RAP1A (Ras-related protein Rap-1A) in Bos taurus

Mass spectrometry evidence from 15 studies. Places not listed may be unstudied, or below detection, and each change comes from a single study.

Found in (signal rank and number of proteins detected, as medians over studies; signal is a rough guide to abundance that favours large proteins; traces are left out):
blood serum [#92 of 400 (1 study)]
endometrial epithelial cells [#680 of 1700 (1 study)]
anterior pituitary [#1000 of 3800 (1 study)]
arcuate nucleus [#1200 of 4300 (1 study)]
submandibular gland [#1300 of 3100 (1 study)]
blastocyst [#1200 of 2300 (1 study)]
kidney [#2400 of 5200 (1 study)]

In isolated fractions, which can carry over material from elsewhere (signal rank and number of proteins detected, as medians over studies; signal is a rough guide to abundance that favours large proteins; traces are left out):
seminal plasma, extracellular vesicles [#78 of 1800 (1 study)]
heart, mitochondria [#180 of 3500 (1 study)]
BL20 cells, extracellular vesicles (Bos taurus with Theileria annulata) [#97 of 810 (1 study)]
uterine fluid, extracellular vesicles [#150 of 1600 (2 studies, 81 to 230)]
retinal rod outer segment discs, membranes [#82 of 380 (1 study)]
oviduct, decellularized extracellular matrix [#470 of 2500 (1 study)]
rod outer segments, membranes [#520 of 2900 (1 study)]
ovarian cortex, decellularized extracellular matrix [#490 of 1900 (1 study)]
ovarian medulla, decellularized extracellular matrix [#550 of 2200 (1 study)]
endometrium, decellularized extracellular matrix [#520 of 1900 (1 study)]